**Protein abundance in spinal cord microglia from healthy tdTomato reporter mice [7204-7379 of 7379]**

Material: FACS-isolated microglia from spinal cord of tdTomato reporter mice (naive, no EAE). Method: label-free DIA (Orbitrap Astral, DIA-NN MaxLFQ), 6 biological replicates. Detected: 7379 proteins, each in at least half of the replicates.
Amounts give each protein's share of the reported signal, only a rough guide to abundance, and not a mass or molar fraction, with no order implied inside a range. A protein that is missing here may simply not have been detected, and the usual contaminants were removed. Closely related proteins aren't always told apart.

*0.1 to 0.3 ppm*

| gene name | protein |
| --- | --- |
| Ccnyl1 | Cyclin-Y-like protein 1 |
| Cul9 | Cullin-9 |
| Fam118a | Protein FAM118A |
| Fsaf1 | 40S small subunit processome assembly factor 1 |
| Pomk | Protein O-mannose kinase |
| Tle1 | Transducin-like enhancer protein 1 |
| Tmem35b | Transmembrane protein 35B |
| Tulp3 | Tubby-related protein 3 |

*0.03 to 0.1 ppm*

| gene | description |
| --- | --- |
| Afap1 | Actin filament-associated protein 1 |
| Alkbh2 | DNA oxidative demethylase ALKBH2 |
| Alkbh8 | tRNA (carboxymethyluridine(34)-5-O)-methyltransferase ALKBH8 |
| Alms1 | Centrosome-associated protein ALMS1 |
| Amn1 | Protein AMN1 homolog |
| Ankrd49 | Ankyrin repeat domain-containing protein 49 |
| Arid3b | AT-rich interactive domain-containing protein 3B |
| Armcx2 | Armadillo repeat-containing X-linked protein 2 |
| Asah2 | Neutral ceramidase |
| Ash1l | Histone-lysine N-methyltransferase ASH1L |
| Atrn | Attractin |
| Bend3 | BEN domain-containing protein 3 |
| Bicral | BRD4-interacting chromatin-remodeling complex-associated protein-like |
| Cacna2d2 | Voltage-dependent calcium channel subunit alpha-2/delta-2 |
| Cacnb2 | Voltage-dependent L-type calcium channel subunit beta-2 |
| Cadm1 | Cell adhesion molecule 1 |
| Camkv | CaM kinase-like vesicle-associated protein |
| Ccdc71 | Coiled-coil domain-containing protein 71 |
| Cdc42bpa | Serine/threonine-protein kinase MRCK alpha |
| Cdt1 | DNA replication factor Cdt1 |
| Cenpb | Major centromere autoantigen B |
| Cep164 | Centrosomal protein of 164 kDa |
| Cep44 | Centrosomal protein of 44 kDa |
| Cfap97 | Cilia- and flagella-associated protein 97 |
| Cib1 | Calcium and integrin-binding protein 1 |
| Cnot4 | CCR4-NOT transcription complex subunit 4 |
| Colec12 | Collectin-12 |
| Cox10 | Protoheme IX farnesyltransferase, mitochondrial |
| Cpne4 | Copine-4 |
| Cramp1 | Protein cramped-like |
| Cyp2r1 | Vitamin D 25-hydroxylase |
| Cyth3 | Cytohesin-3 |
| Depdc7 | DEP domain-containing protein 7 |
| Dgkh | Diacylglycerol kinase eta |
| Dusp19 | Dual specificity protein phosphatase 19 |
| Dusp7 | Dual specificity protein phosphatase 7 |
| Echdc3 | Enoyl-CoA hydratase domain-containing protein 3, mitochondrial |
| Epm2a | Laforin |
| Fbxl6 | F-box/LRR-repeat protein 6 |
| Fhip2b | FHF complex subunit HOOK-interacting protein 2B |
| Ggt7 | Glutathione hydrolase 7 |
| Gpatch2 | G patch domain-containing protein 2 |
| Gpatch4 | G patch domain-containing protein 4 |
| Gprasp1 | G-protein coupled receptor-associated sorting protein 1 |
| Gpx3 | Glutathione peroxidase 3 |
| Gria1 | Glutamate receptor 1 |
| Gria4 | Glutamate receptor 4 |
| Grm3 | Metabotropic glutamate receptor 3 |
| Gse1 | Genetic suppressor element 1 |
| Gstm7 | Glutathione S-transferase Mu 7 |
| Hmg20b | SWI/SNF-related matrix-associated actin-dependent regulator of chromatin subfamily E member 1-related |
| Ifnar1 | Interferon alpha/beta receptor 1 |
| Il6ra | Interleukin-6 receptor subunit alpha |
| Inpp5e | Phosphatidylinositol polyphosphate 5-phosphatase type IV |
| Iqcb1 | IQ calmodulin-binding motif-containing protein 1 |
| Itga3 | Integrin alpha-3 |
| Jrkl | Jerky protein homolog-like |
| Kcna2 | Potassium voltage-gated channel subfamily A member 2 |
| Khdc4 | KH homology domain-containing protein 4 |
| Kif21a | Kinesin-like protein KIF21A |
| Klhl15 | Kelch-like protein 15 |
| Leng1 | Leukocyte receptor cluster member 1 homolog |
| Lonrf3 | LON peptidase N-terminal domain and RING finger protein 3 |
| Lrif1 | Ligand-dependent nuclear receptor-interacting factor 1 |
| Lrrcc1 | Leucine-rich repeat and coiled-coil domain-containing protein 1 |
| Ly6h | Lymphocyte antigen 6H |
| Map2 | Microtubule-associated protein 2 |
| Map6 | Microtubule-associated protein 6 |
| Mapt | Microtubule-associated protein tau |
| Med19 | Mediator of RNA polymerase II transcription subunit 19 |
| Med29 | Mediator of RNA polymerase II transcription subunit 29 |
| Med30 | Mediator of RNA polymerase II transcription subunit 30 |
| Med8 | Mediator of RNA polymerase II transcription subunit 8 |
| Mpp7 | MAGUK p55 subfamily member 7 |
| Mtif3 | Translation initiation factor IF-3, mitochondrial |
| Mynn | Myoneurin |
| Myo19 | Unconventional myosin-XIX |
| Naa80 | N-alpha-acetyltransferase 80 |
| Nabp1 | SOSS complex subunit B2 |
| Naif1 | Nuclear apoptosis-inducing factor 1 |
| Nbr1 | Next to BRCA1 gene 1 protein |
| Ncoa6 | Nuclear receptor coactivator 6 |
| Nopchap1 | NOP protein chaperone 1 |
| Ofd1 | Centriole and centriolar satellite protein OFD1 |
| Parp16 | Protein mono-ADP-ribosyltransferase PARP16 |
| Pbx1 | Pre-B-cell leukemia transcription factor 1 |
| Pcgf6 | Polycomb group RING finger protein 6 |
| Pcsk1 | Neuroendocrine convertase 1 |
| Peli2 | E3 ubiquitin-protein ligase pellino homolog 2 |
| Pex11g | Peroxisomal membrane protein 11C |
| Phlpp2 | PH domain leucine-rich repeat-containing protein phosphatase 2 |
| Pja1 | E3 ubiquitin-protein ligase Praja-1 |
| Plpp7 | Inactive phospholipid phosphatase 7 |
| Pold4 | DNA polymerase delta subunit 4 |
| Polr3g | DNA-directed RNA polymerase III subunit RPC7 |
| Prkg1 | cGMP-dependent protein kinase 1 |
| Ptprs | Receptor-type tyrosine-protein phosphatase S |
| Ranbp6 | Ran-binding protein 6 |
| Rbm41 | RNA-binding protein 41 |
| Rccd1 | RCC1 domain-containing protein 1 |
| Rgl1 | Ral guanine nucleotide dissociation stimulator-like 1 |
| Rpap2 | Putative RNA polymerase II subunit B1 CTD phosphatase Rpap2 |
| Rsad1 | Radical S-adenosyl methionine domain-containing protein 1, mitochondrial |
| Sat2 | Thialysine N-epsilon-acetyltransferase |
| Shq1 | Protein SHQ1 homolog |
| Siah1a | E3 ubiquitin-protein ligase SIAH1A |
| Sike1 | Suppressor of IKBKE 1 |
| Slc25a21 | Mitochondrial 2-oxodicarboxylate carrier |
| Slc25a26 | Mitochondrial S-adenosylmethionine carrier protein |
| Slx1b | Structure-specific endonuclease subunit SLX1 |
| Smarcd3 | SWI/SNF-related matrix-associated actin-dependent regulator of chromatin subfamily D member 3 |
| Spock1 | Testican-1 |
| Sprtn | DNA-dependent metalloprotease SPRTN |
| Srgap3 | SLIT-ROBO Rho GTPase-activating protein 3 |
| Srpk3 | SRSF protein kinase 3 |
| Stbd1 | Starch-binding domain-containing protein 1 |
| Stoml1 | Stomatin-like protein 1 |
| Syt11 | Synaptotagmin-11 |
| Tango6 | Transport and Golgi organization protein 6 homolog |
| Tcf12 | Transcription factor 12 |
| Thap4 | Peroxynitrite isomerase THAP4 |
| Tmem120b | Transmembrane protein 120B |
| Tmem242 | Transmembrane protein 242 |
| Tmem263 | Transmembrane protein 263 |
| Tmem9 | Proton-transporting V-type ATPase complex assembly regulator TMEM9 |
| Tnrc6a | Trinucleotide repeat-containing gene 6A protein |
| Tpbgl | Trophoblast glycoprotein-like |
| Trim13 | E3 ubiquitin-protein ligase TRIM13 |
| Trim68 | E3 ubiquitin-protein ligase TRIM68 |
| Trpm3 | Transient receptor potential cation channel subfamily M member 3 |
| Tti2 | TELO2-interacting protein 2 |
| Ubap1 | Ubiquitin-associated protein 1 |
| Usp1 | Ubiquitin carboxyl-terminal hydrolase 1 |
| Usp45 | Ubiquitin carboxyl-terminal hydrolase 45 |
| Wrn | Bifunctional 3'-5' exonuclease/ATP-dependent helicase WRN |
| Zbtb18 | Zinc finger and BTB domain-containing protein 18 |
| Zdhhc18 | Palmitoyltransferase ZDHHC18 |
| Zdhhc4 | Palmitoyltransferase ZDHHC4 |
| Zfp37 | Zinc finger protein 37 |
| Znf277 | Zinc finger protein 277 |
| Znf335 | Zinc finger protein 335 |
| Znf513 | Zinc finger protein 513 |
| Zswim6 | Zinc finger SWIM domain-containing protein 6 |

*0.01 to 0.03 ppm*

| gene | name |
| --- | --- |
| Atn1 | Atrophin-1 |
| Bclaf3 | BCLAF1 and THRAP3 family member 3 |
| C5ar2 | C5a anaphylatoxin chemotactic receptor 2 |
| Dclk2 | Serine/threonine-protein kinase DCLK2 |
| Ddx11 | ATP-dependent DNA helicase DDX11 |
| Dmtf1 | Cyclin-D-binding Myb-like transcription factor 1 |
| Ehbp1 | EH domain-binding protein 1 |
| Eme2 | Structure-specific endonuclease subunit EME2 |
| Gabbr2 | Gamma-aminobutyric acid type B receptor subunit 2 |
| Magi1 | Membrane-associated guanylate kinase, WW and PDZ domain-containing protein 1 |
| Mcam | Cell surface glycoprotein MUC18 |
| N4bp2l2 | NEDD4-binding protein 2-like 2 |
| Nlk | Serine/threonine-protein kinase NLK |
| Pkp4 | Plakophilin-4 |
| Radx | RPA-related protein RADX |
| Rph3a | Rabphilin-3A |
| Setd5 | Histone-lysine N-methyltransferase SETD5 |
| Sfxn4 | Sideroflexin-4 |
| Sgce | Epsilon-sarcoglycan |
| Slc16a6 | Monocarboxylate transporter 7 |
| Stk40 | Serine/threonine-protein kinase 40 |
| TCAIM | T-cell activation inhibitor, mitochondrial |
| Tmc6 | Transmembrane channel-like protein 6 |
| Unkl | Putative E3 ubiquitin-protein ligase UNKL |
| Zeb1 | Zinc finger E-box-binding homeobox 1 |